== Zymomonas mobilis ZMO1489 – 3-deoxy-D-manno-octulosonate cytidylyltransferase ==

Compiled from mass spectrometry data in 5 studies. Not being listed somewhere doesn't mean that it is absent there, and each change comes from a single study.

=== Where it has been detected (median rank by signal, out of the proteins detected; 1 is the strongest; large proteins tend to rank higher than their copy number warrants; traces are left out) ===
- cultured cells  #510 of 1500 (5 studies, 480 to 600)

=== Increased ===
- extracellular fraction (culture supernatant) of Zymomonas mobilis ZM4 expressing Caulobacter crescentus glycosyl hydrolase GH3 | sucrose-adapted growth vs glucose growth | 1.8× (n=3)
- Zymomonas mobilis ZM4 cultures grown anaerobically | 0.6 M ethanol vs untreated minimal medium | 1.6× (n=3)
- Zymomonas mobilis ZM4 cultures grown anaerobically | 0.8 M ethanol vs untreated minimal medium | 1.6× (n=3)
- Zymomonas mobilis ZM4 cultures grown anaerobically | 0.15 M isobutanol vs untreated minimal medium | 1.6× (n=4)